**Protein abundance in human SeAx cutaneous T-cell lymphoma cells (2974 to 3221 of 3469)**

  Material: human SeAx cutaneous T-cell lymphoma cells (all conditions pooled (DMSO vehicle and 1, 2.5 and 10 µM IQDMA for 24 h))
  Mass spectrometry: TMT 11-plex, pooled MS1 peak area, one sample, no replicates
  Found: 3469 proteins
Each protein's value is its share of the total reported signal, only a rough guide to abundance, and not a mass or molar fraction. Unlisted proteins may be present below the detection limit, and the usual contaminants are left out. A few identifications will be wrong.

  FLYWCH2 (FLYWCH family member 2)	3.7 ppm
  IRF2BP2 (Interferon regulatory factor 2-binding protein 2)	3.7 ppm
  MRRF (Ribosome-recycling factor, mitochondrial)	3.7 ppm
  DUS1L (tRNA-dihydrouridine(16/17) synthase [NAD(P)(+)]-like)	3.7 ppm
  YTHDF2 (YTH domain-containing family protein 2)	3.6 ppm
  SPTLC1 (Serine palmitoyltransferase 1)	3.6 ppm
  CENPH (Centromere protein H)	3.6 ppm
  ODR4 (Protein odr-4 homolog)	3.6 ppm
  ZC3H13 (Zinc finger CCCH domain-containing protein 13)	3.6 ppm
  MPHOSPH8 (M-phase phosphoprotein 8)	3.6 ppm
  CUSTOS (Protein CUSTOS)	3.6 ppm
  ATXN2 (Ataxin-2)	3.6 ppm
  TRIP10 (Cdc42-interacting protein 4)	3.6 ppm
  EHMT1 (Histone-lysine N-methyltransferase EHMT1)	3.6 ppm
  ERI3 (ERI1 exoribonuclease 3)	3.6 ppm
  KIFAP3 (Kinesin-associated protein 3)	3.6 ppm
  FAR2 (Fatty acyl-CoA reductase 2)	3.5 ppm
  CASP6 (Caspase-6)	3.5 ppm
  STX11 (Syntaxin-11)	3.5 ppm
  TMED1 (Transmembrane emp24 domain-containing protein 1)	3.5 ppm
  PI4KA (Phosphatidylinositol 4-kinase alpha)	3.5 ppm
  MAEA (E3 ubiquitin-protein transferase MAEA)	3.5 ppm
  TONSL (Tonsoku-like protein)	3.5 ppm
  ISG20L2 (Interferon-stimulated 20 kDa exonuclease-like 2)	3.5 ppm
  INCENP (Inner centromere protein)	3.5 ppm
  VPS52 (Vacuolar protein sorting-associated protein 52 homolog)	3.5 ppm
  METTL16 (RNA N(6)-adenosine-methyltransferase METTL16)	3.5 ppm
  KIF4A (Chromosome-associated kinesin KIF4A)	3.5 ppm
  NSMAF (Protein FAN)	3.5 ppm
  ACY1 (Aminoacylase-1)	3.5 ppm
  TUBA1A (Tubulin alpha-1A chain)	3.4 ppm
  METTL2B (tRNA N(3)-cytidine methyltransferase METTL2B)	3.4 ppm
  METTL2A (tRNA N(3)-cytidine methyltransferase METTL2A)	3.4 ppm
  ABR (Active breakpoint cluster region-related protein)	3.4 ppm
  HSBP1 (Heat shock factor-binding protein 1)	3.4 ppm
  TMEM245 (Transmembrane protein 245)	3.4 ppm
  COTL1 (Coactosin-like protein)	3.4 ppm
  RHOT1 (Mitochondrial Rho GTPase 1)	3.4 ppm
  GMPPB (Mannose-1-phosphate guanylyltransferase catalytic subunit beta)	3.4 ppm
  SP140 (Nuclear body protein SP140)	3.4 ppm
  HAUS1 (HAUS augmin-like complex subunit 1)	3.4 ppm
  RGPD2 (RANBP2-like and GRIP domain-containing protein 2)	3.4 ppm
  RGPD1 (RANBP2-like and GRIP domain-containing protein 1)	3.4 ppm
  EIF4G3 (Eukaryotic translation initiation factor 4 gamma 3)	3.4 ppm
  ZDHHC13 (Palmitoyltransferase ZDHHC13)	3.4 ppm
  HMGXB4 (HMG domain-containing protein 4)	3.4 ppm
  TMX2 (Thioredoxin-related transmembrane protein 2)	3.4 ppm
  OAS3 (2'-5'-oligoadenylate synthase 3)	3.4 ppm
  EML3 (Echinoderm microtubule-associated protein-like 3)	3.3 ppm
  CASP8 (Caspase-8)	3.3 ppm
  GHITM (Growth hormone-inducible transmembrane protein)	3.3 ppm
  RAD18 (E3 ubiquitin-protein ligase RAD18)	3.3 ppm
  C11orf68 (UPF0696 protein C11orf68)	3.3 ppm
  USP16 (Ubiquitin carboxyl-terminal hydrolase 16)	3.3 ppm
  ASCC1 (Activating signal cointegrator 1 complex subunit 1)	3.3 ppm
  PNKP (Bifunctional polynucleotide phosphatase/kinase)	3.3 ppm
  TAF6 (Transcription initiation factor TFIID subunit 6)	3.3 ppm
  TOR1AIP2 (Torsin-1A-interacting protein 2)	3.3 ppm
  MRPS30 (Large ribosomal subunit protein mL65)	3.3 ppm
  EIF2D (Eukaryotic translation initiation factor 2D)	3.2 ppm
  VPS45 (Vacuolar protein sorting-associated protein 45)	3.2 ppm
  ANKMY2 (Ankyrin repeat and MYND domain-containing protein 2)	3.2 ppm
  SEPTIN6 (Septin-6)	3.2 ppm
  GMPPA (Mannose-1-phosphate guanylyltransferase regulatory subunit alpha)	3.2 ppm
  BMS1 (Ribosome biogenesis protein BMS1 homolog)	3.2 ppm
  PLS1 (Plastin-1)	3.2 ppm
  SPATS2L (SPATS2-like protein)	3.2 ppm
  CPSF4 (Cleavage and polyadenylation specificity factor subunit 4)	3.2 ppm
  DOK1 (Docking protein 1)	3.1 ppm
  UBE2O ((E3-independent) E2 ubiquitin-conjugating enzyme)	3.1 ppm
  CDK7 (Cyclin-dependent kinase 7)	3.1 ppm
  SELENOF (Selenoprotein F)	3.1 ppm
  CPPED1 (Serine/threonine-protein phosphatase CPPED1)	3.1 ppm
  MORF4L2 (Mortality factor 4-like protein 2)	3.1 ppm
  EMC2 (ER membrane protein complex subunit 2)	3.1 ppm
  XPC (DNA repair protein complementing XP-C cells)	3.1 ppm
  MLH1 (DNA mismatch repair protein Mlh1)	3.1 ppm
  CWC22 (Pre-mRNA-splicing factor CWC22 homolog)	3.1 ppm
  ASMTL (Probable bifunctional dTTP/UTP pyrophosphatase/methyltransferase protein)	3.1 ppm
  LRRC20 (Leucine-rich repeat-containing protein 20)	3.1 ppm
  FLVCR1 (Choline/ethanolamine transporter FLVCR1)	3.1 ppm
  AHR (Aryl hydrocarbon receptor)	3.1 ppm
  DBT (Lipoamide acyltransferase component of branched-chain alpha-keto acid dehydrogenase complex, mitochondrial)	3.1 ppm
  GTF3C1 (General transcription factor 3C polypeptide 1)	3.1 ppm
  BCS1L (Mitochondrial chaperone BCS1)	3.1 ppm
  TXLNG (Gamma-taxilin)	3 ppm
  ISOC2 (Isochorismatase domain-containing protein 2)	3 ppm
  HDDC2 (5'-deoxynucleotidase HDDC2)	3 ppm
  POM121C (Nuclear envelope pore membrane protein POM 121C)	3 ppm
  POM121 (Nuclear envelope pore membrane protein POM 121)	3 ppm
  XYLT1 (Xylosyltransferase 1)	3 ppm
  RBM19 (Probable RNA-binding protein 19)	3 ppm
  CTCF (Transcriptional repressor CTCF)	3 ppm
  PMF1 (Polyamine-modulated factor 1)	3 ppm
  TRIT1 (tRNA dimethylallyltransferase)	3 ppm
  CUL4A (Cullin-4A)	3 ppm
  NSL1 (Kinetochore-associated protein NSL1 homolog)	3 ppm
  TTC4 (Tetratricopeptide repeat protein 4)	3 ppm
  SMG8 (Nonsense-mediated mRNA decay factor SMG8)	3 ppm
  WIZ (Protein Wiz)	3 ppm
  TMED4 (Transmembrane emp24 domain-containing protein 4)	3 ppm
  RSF1 (Remodeling and spacing factor 1)	3 ppm
  CUX1 (Protein CASP)	2.9 ppm
  DERA (Deoxyribose-phosphate aldolase)	2.9 ppm
  HDHD2 (Haloacid dehalogenase-like hydrolase domain-containing protein 2)	2.9 ppm
  HMBS (Porphobilinogen deaminase)	2.9 ppm
  ASPSCR1 (Tether containing UBX domain for GLUT4)	2.9 ppm
  ADAM10 (Disintegrin and metalloproteinase domain-containing protein 10)	2.9 ppm
  PRMT9 (Protein arginine N-methyltransferase 9)	2.9 ppm
  DENND1C (DENN domain-containing protein 1C)	2.9 ppm
  POTEF (POTE ankyrin domain family member F)	2.9 ppm
  LDLR (Low-density lipoprotein receptor)	2.9 ppm
  ABCC4 (ATP-binding cassette sub-family C member 4)	2.9 ppm
  SPTY2D1 (Protein SPT2 homolog)	2.9 ppm
  LEMD2 (LEM domain-containing protein 2)	2.9 ppm
  HLA-E (HLA class I histocompatibility antigen, alpha chain E)	2.8 ppm
  SERPINB10 (Serpin B10)	2.8 ppm
  SEPTIN8 (Septin-8)	2.8 ppm
  MX2 (Interferon-induced GTP-binding protein Mx2)	2.8 ppm
  ADD3 (Gamma-adducin)	2.8 ppm
  PI4K2A (Phosphatidylinositol 4-kinase type 2-alpha)	2.8 ppm
  PIH1D1 (PIH1 domain-containing protein 1)	2.8 ppm
  TAF10 (Transcription initiation factor TFIID subunit 10)	2.8 ppm
  KIF3A (Kinesin-like protein KIF3A)	2.8 ppm
  FCHSD1 (F-BAR and double SH3 domains protein 1)	2.8 ppm
  MYO1C (Unconventional myosin-Ic)	2.8 ppm
  MRPL28 (Large ribosomal subunit protein bL28m)	2.8 ppm
  SCAF11 (Protein SCAF11)	2.8 ppm
  PRKACB (cAMP-dependent protein kinase catalytic subunit beta)	2.7 ppm
  HECTD3 (E3 ubiquitin-protein ligase HECTD3)	2.7 ppm
  PLD1 (Phospholipase D1)	2.7 ppm
  DLGAP5 (Disks large-associated protein 5)	2.7 ppm
  GTF3C2 (General transcription factor 3C polypeptide 2)	2.7 ppm
  SHTN1 (Shootin-1)	2.7 ppm
  EIF5A2 (Eukaryotic translation initiation factor 5A-2)	2.7 ppm
  SPR (Sepiapterin reductase)	2.7 ppm
  SV2A (Synaptic vesicle glycoprotein 2A)	2.7 ppm
  TUT1 (Speckle targeted PIP5K1A-regulated poly(A) polymerase)	2.7 ppm
  CNOT9 (CCR4-NOT transcription complex subunit 9)	2.7 ppm
  AGL (Glycogen debranching enzyme)	2.7 ppm
  OSBPL11 (Oxysterol-binding protein-related protein 11)	2.7 ppm
  VTA1 (Vacuolar protein sorting-associated protein VTA1 homolog)	2.7 ppm
  COMMD2 (COMM domain-containing protein 2)	2.7 ppm
  L2HGDH (L-2-hydroxyglutarate dehydrogenase, mitochondrial)	2.7 ppm
  FAM32A (Protein FAM32A)	2.7 ppm
  SURF6 (Surfeit locus protein 6)	2.7 ppm
  EXOC1 (Exocyst complex component 1)	2.7 ppm
  LSG1 (Large subunit GTPase 1 homolog)	2.7 ppm
  DNAJC2 (DnaJ homolog subfamily C member 2)	2.7 ppm
  HYCC1 (Hyccin)	2.7 ppm
  ARMH3 (Armadillo-like helical domain-containing protein 3)	2.7 ppm
  UBR1 (E3 ubiquitin-protein ligase UBR1)	2.7 ppm
  LAS1L (Ribosomal biogenesis protein LAS1L)	2.6 ppm
  ARMC8 (Armadillo repeat-containing protein 8)	2.6 ppm
  KIF2B (Kinesin-like protein KIF2B)	2.6 ppm
  PCCB (Propionyl-CoA carboxylase beta chain, mitochondrial)	2.6 ppm
  SEC24B (Protein transport protein Sec24B)	2.6 ppm
  PBDC1 (Protein PBDC1)	2.6 ppm
  CORO1A (Coronin-1A)	2.6 ppm
  UTP18 (U3 small nucleolar RNA-associated protein 18 homolog)	2.5 ppm
  ARK2N (Protein ARK2N)	2.5 ppm
  EP300 (Histone acetyltransferase p300)	2.5 ppm
  COX19 (Cytochrome c oxidase assembly protein COX19)	2.5 ppm
  AGFG1 (Arf-GAP domain and FG repeat-containing protein 1)	2.5 ppm
  SYNRG (Synergin gamma)	2.5 ppm
  ELAVL4 (ELAV-like protein 4)	2.5 ppm
  SLC12A7 (Solute carrier family 12 member 7)	2.5 ppm
  RPP40 (Ribonuclease P protein subunit p40)	2.5 ppm
  RHOT2 (Mitochondrial Rho GTPase 2)	2.5 ppm
  DCPS (m7GpppX diphosphatase)	2.5 ppm
  AURKA (Aurora kinase A)	2.5 ppm
  EMC8 (ER membrane protein complex subunit 8)	2.5 ppm
  RSRC1 (Serine/Arginine-related protein 53)	2.4 ppm
  MRPS25 (Small ribosomal subunit protein mS25)	2.4 ppm
  BSDC1 (BSD domain-containing protein 1)	2.4 ppm
  RAB2B (Ras-related protein Rab-2B)	2.4 ppm
  TRAPPC5 (Trafficking protein particle complex subunit 5)	2.4 ppm
  HELZ2 (3'-5' exoribonuclease HELZ2)	2.4 ppm
  TUBB2A (Tubulin beta-2A chain)	2.4 ppm
  NOL7 (U3 small nucleolar RNA-associated protein NOL7)	2.4 ppm
  NSMCE3 (Non-structural maintenance of chromosomes element 3 homolog)	2.4 ppm
  KLC2 (Kinesin light chain 2)	2.4 ppm
  SMCHD1 (Structural maintenance of chromosomes flexible hinge domain-containing protein 1)	2.4 ppm
  OGFOD1 (Prolyl 3-hydroxylase OGFOD1)	2.4 ppm
  BRD4 (Bromodomain-containing protein 4)	2.4 ppm
  TOM1 (Target of Myb1 membrane trafficking protein)	2.4 ppm
  URI1 (Unconventional prefoldin RPB5 interactor 1)	2.3 ppm
  LHPP (Phospholysine phosphohistidine inorganic pyrophosphate phosphatase)	2.3 ppm
  ANKLE2 (Ankyrin repeat and LEM domain-containing protein 2)	2.3 ppm
  TAOK3 (Serine/threonine-protein kinase TAO3)	2.3 ppm
  NMRAL1 (NmrA-like family domain-containing protein 1)	2.3 ppm
  ERCC2 (General transcription and DNA repair factor IIH helicase subunit XPD)	2.3 ppm
  BCAP29 (B-cell receptor-associated protein 29)	2.3 ppm
  STX5 (Syntaxin-5)	2.3 ppm
  NFATC2IP (NFATC2-interacting protein)	2.3 ppm
  SLFN5 (Schlafen family member 5)	2.3 ppm
  POF1B (Protein POF1B)	2.3 ppm
  NABP2 (SOSS complex subunit B1)	2.3 ppm
  INTS4 (Integrator complex subunit 4)	2.2 ppm
  ATG7 (Ubiquitin-like modifier-activating enzyme ATG7)	2.2 ppm
  HEATR6 (HEAT repeat-containing protein 6)	2.2 ppm
  PTPN7 (Tyrosine-protein phosphatase non-receptor type 7)	2.2 ppm
  RET (Proto-oncogene tyrosine-protein kinase receptor Ret)	2.2 ppm
  RBPJ (Recombining binding protein suppressor of hairless)	2.2 ppm
  CMTR1 (Cap-specific mRNA (nucleoside-2'-O-)-methyltransferase 1)	2.2 ppm
  FAM114A2 (Protein FAM114A2)	2.2 ppm
  NUP42 (Nucleoporin NUP42)	2.2 ppm
  UAP1L1 (UDP-N-acetylhexosamine pyrophosphorylase-like protein 1)	2.2 ppm
  ARIH1 (E3 ubiquitin-protein ligase ARIH1)	2.2 ppm
  SCYL1 (N-terminal kinase-like protein)	2.2 ppm
  MEF2D (Myocyte-specific enhancer factor 2D)	2.1 ppm
  GTSE1 (G2 and S phase-expressed protein 1)	2.1 ppm
  HIP1R (Huntingtin-interacting protein 1-related protein)	2.1 ppm
  H2AC21 (Histone H2A type 2-B)	2.1 ppm
  DNASE2 (Deoxyribonuclease-2-alpha)	2.1 ppm
  PCYOX1 (Prenylcysteine oxidase 1)	2.1 ppm
  CHD8 (Chromodomain-helicase-DNA-binding protein 8)	2.1 ppm
  CHD9 (Chromodomain-helicase-DNA-binding protein 9)	2.1 ppm
  ZNF326 (DBIRD complex subunit ZNF326)	2.1 ppm
  TOPBP1 (DNA topoisomerase 2-binding protein 1)	2.1 ppm
  YY1 (Transcriptional repressor protein YY1)	2.1 ppm
  BLM (RecQ-like DNA helicase BLM)	2.1 ppm
  CXorf38 (Uncharacterized protein CXorf38)	2.1 ppm
  ZBTB7A (Zinc finger and BTB domain-containing protein 7A)	2.1 ppm
  DHX33 (ATP-dependent RNA helicase DHX33)	2.1 ppm
  AURKB (Aurora kinase B)	2.1 ppm
  QSOX2 (Sulfhydryl oxidase 2)	2.1 ppm
  EIF1AD (Probable RNA-binding protein EIF1AD)	2.1 ppm
  DDX59 (Probable ATP-dependent RNA helicase DDX59)	2.1 ppm
  RPS6KA5 (Ribosomal protein S6 kinase alpha-5)	2.1 ppm
  STK10 (Serine/threonine-protein kinase 10)	2.1 ppm
  SHC1 (SHC-transforming protein 1)	2.1 ppm
  ABHD11 (sn-1-specific diacylglycerol lipase ABHD11)	2.1 ppm
  MYO9B (Unconventional myosin-IXb)	2.1 ppm
  ELOA (Elongin-A)	2 ppm
  SHPK (Sedoheptulokinase)	2 ppm
  SETD1A (Histone-lysine N-methyltransferase SETD1A)	2 ppm
  RDH11 (Retinol dehydrogenase 11)	2 ppm
  REL (Proto-oncogene c-Rel)	2 ppm
  CDK9 (Cyclin-dependent kinase 9)	2 ppm
  ARHGAP4 (Rho GTPase-activating protein 4)	2 ppm
  EFR3A (Protein EFR3 homolog A)	2 ppm
  APP (Amyloid-beta precursor protein)	2 ppm
  YES1 (Tyrosine-protein kinase Yes)	1.9 ppm
  FYN (Tyrosine-protein kinase Fyn)	1.9 ppm
  HMCES (Abasic site processing protein HMCES)	1.9 ppm
  URB2 (Unhealthy ribosome biogenesis protein 2 homolog)	1.9 ppm
  TAF7 (Transcription initiation factor TFIID subunit 7)	1.9 ppm